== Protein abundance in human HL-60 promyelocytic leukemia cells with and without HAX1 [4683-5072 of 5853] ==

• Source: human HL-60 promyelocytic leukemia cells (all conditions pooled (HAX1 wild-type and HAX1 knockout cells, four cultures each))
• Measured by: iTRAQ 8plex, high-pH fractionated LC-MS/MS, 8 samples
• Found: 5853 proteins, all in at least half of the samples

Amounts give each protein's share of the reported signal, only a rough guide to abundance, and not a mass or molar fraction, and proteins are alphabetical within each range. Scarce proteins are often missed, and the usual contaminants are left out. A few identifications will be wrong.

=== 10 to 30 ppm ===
• ABHD16A
• ABRAXAS1
• ACD
• ACOT8
• ACSF2
• ADD3
• AGPAT3
• AKAP13
• ALDH4A1
• ALS2
• AMBRA1
• AMD1
• ANKRD52
• APH1A
• ARB2A
• ARHGAP27
• ARID4A
• ARID4B
• ARL2BP
• ARPP19
• ASB3
• ATAD2B
• ATG12
• ATP8B4
• ATPAF2
• ATXN3
• BAD
• BAHD1
• BARGIN
• BCL2
• BCL7A
• BCORL1
• BET1
• BET1L
• BICRAL/BICRA
• BIN3
• BLOC1S2
• BMP2K
• BPGM
• BRAF
• BST2
• C8orf33
• CAAP1
• CAMK2G
• CAND2
• CASP8AP2
• CCDC32
• CCDC51
• CCDC71L
• CCP110
• CD320
• CD59
• CDC26
• CDIPT
• CDK4
• CDR2
• CEP112
• CEP164
• CEP57
• CEP76
• CFAP36
• CHCHD1
• CHCHD5
• CHCHD7
• CHML
• CHST12
• CKAP2L
• CLCC1
• CLEC11A
• CLIP2
• CLN6
• CLP1
• COA4
• COL23A1
• COQ7
• COX6A1
• COX7A2L
• CRADD
• CREG1
• CSPP1
• CST7
• CTU1
• CUL7
• CYB5A
• CYFIP2
• DCAKD
• DCP2
• DDB2
• DDHD1
• DENND1A
• DENND3
• DENND4A
• DHRS1
• DLGAP4
• DMAC1
• DMAC2
• DMAC2L
• DNAJC16
• DOT1L
• DPH6
• DSC2
• DYNC1LI2
• DYNC2I2
• EAPP
• EEF1AKMT1
• EIF1/EIF1B
• ELK3
• ELP6
• EMC3
• ERCC1
• ERCC6
• ERF
• ERMP1
• EXTL2
• FAAP100
• FADD
• FAM133B/FAM133A
• FAM76A
• FAM98C
• FASTKD3
• FBLL1
• FBXO38
• FBXO5
• FBXW2
• FCER1G
• FCN1
• FDXACB1
• FEM1A
• FKBPL
• FRA10AC1
• FTL
• FUCA2
• FUT4
• GABARAP/GABARAPL1
• GAN
• GBP5
• GCC1
• GEMIN2
• GEMIN8
• GGNBP2
• GINS2
• GIPC1
• GLRX
• GLTP
• GNA11
• GNPTG
• GOLPH3L
• GPN1
• GPR89B/GPR89A
• GTF2A1
• HACD2
• HDAC4
• HENMT1
• HIF1AN
• HINT3
• HOXD13
• HSCB
• ICE2
• IFT140
• IFT74
• IL17RA
• INO80E
• IP6K1
• ISOC2
• ITCH
• ITPRIP
• JADE1
• JMJD6
• JUND
• KANK1
• KCNQ5
• KCTD10
• KCTD5
• KDELR1/KDELR2
• KDM5A
• KGD4
• KLF16
• KLHL7
• LAMC1
• LAMTOR4
• LCMT1
• LGALS7
• LRCH1
• LRRFIP2
• LSM1
• MACC1
• MAN2B2
• MANEA
• MAP1A
• MAP2K4
• MAPK8/MAPK10
• MBTPS1
• MCM8
• MCRIP2
• MEAF6
• MED18
• MED8
• MEIS2/MEIS3P1/MEIS3/…
• MEST
• MGST2
• Mgu
• MMACHC
• MNDA
• MRPL30
• MRPL34
• MSL1
• MSL2
• MTERF3
• MTMR2
• MVD
• MYB
• NAA16
• NAGPA
• NDUFB11
• NECAP1
• NEDD1
• NF1
• NFAT5
• NKIRAS2
• NMNAT1
• NOCT
• NSL1
• NSMCE3
• NUDT2
• NUP42
• NUS1
• OSBPL2
• OSTM1
• OTUD6B
• OTUD7B
• OXNAD1
• PAG1
• PAPOLG
• PARP4
• PDRG1
• PDZD8
• PIGU
• PMS1
• POLM
• POLR1H
• POLR3H
• POLR3K
• POP7
• PPFIBP1
• PPP1R12C
• PPP2R5C
• PRDM2
• PRELID3B
• PRKD2
• PROCR
• PRSS57
• PSEN1
• PTER
• PTOV1
• RAB4B
• RAB8B
• RAD54L
• RALBP1
• RALGAPB
• RANBP9
• RASSF5
• RC3H1
• REL
• RETREG2
• RETREG3
• RFLNB
• RFWD3
• RFX5
• RGS19
• RIPK1
• RNF113A
• RNF126
• RNF14
• RNF220
• RNF31
• RPL26L1
• RPP25L
• RPS19BP1
• RTTN
• S100A13
• S100A8
• S100A9
• SAP30
• SASH3
• SASS6
• SCAMP4
• SCART1
• SELENOT
• SEMA4C
• SEPHS2
• SEPSECS
• SERGEF
• SESN2
• SH2D4A
• SHPK
• SHQ1
• SIK3
• SIKE1
• SIRT2
• SLAIN1
• SLC20A2
• SLC35E1
• SLC39A11
• SLC4A7
• SLFN13
• SMIM20
• SMPD2
• SNRNP35
• SNRNP48
• SNX9
• SOWAHD
• SP3
• SPECC1
• SRXN1
• SS18L2
• STAM
• STAP1
• STING1
• STK17B
• STX12
• SYVN1
• TAF1B
• TAPBP
• TBC1D10C
• TBC1D23
• TCF12
• TCF25
• TCTN3
• TEDC1
• TEX264
• TEX30
• THAP4
• TJP2
• TMC6
• TMED1
• TMEM106B
• TMEM126B
• TMEM230
• TMEM41A
• TMPPE
• TOLLIP
• TOR1AIP2
• TPRG1L
• TRAPPC2B/TRAPPC2
• TRAPPC6B
• TRIAP1
• TRIM5
• TRIM59
• TRMT11
• TRMT2B
• TRMT61B
• TRPC4AP
• TSC1
• TSEN15
• TSR3
• TSSC4
• TUSC2
• TWF1
• TXNDC15
• TXNIP
• TYW3
• UBAP1
• UBR3
• UGGT2
• UQCC3
• VLDLR
• VMA12
• VPS37A
• VPS37B
• VRK3
• WASH3P/WASH2P/WASHC1/…
• WDR19
• WDR37
• WDR54
• WDSUB1
• WRNIP1
• XIRP2
• YY1AP1
• ZBTB2
• ZBTB8OS
• ZFAND1
• ZFAND2B
• ZFAND5
• ZKSCAN1
• ZNF277
• ZNF330
• ZNF512B
• ZNF646
• ZNF667
• ZNRF2